# Rps20 (Ribosomal_S10 domain-containing protein) in Cavia porcellus

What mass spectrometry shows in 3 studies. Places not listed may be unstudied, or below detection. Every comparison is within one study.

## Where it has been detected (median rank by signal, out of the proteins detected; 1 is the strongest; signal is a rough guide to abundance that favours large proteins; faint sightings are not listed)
retina | no. 1300 of 6600 (1 study)
cochlea | no. 650 of 1300 (1 study)
choroid | no. 1500 of 6700 (1 study)
sclera | no. 1500 of 6100 (1 study)

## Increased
aortic constriction plus isoproterenol heart failure vs sham control [left ventricle free wall of guinea pig hearts]: 1.4-fold (n=4)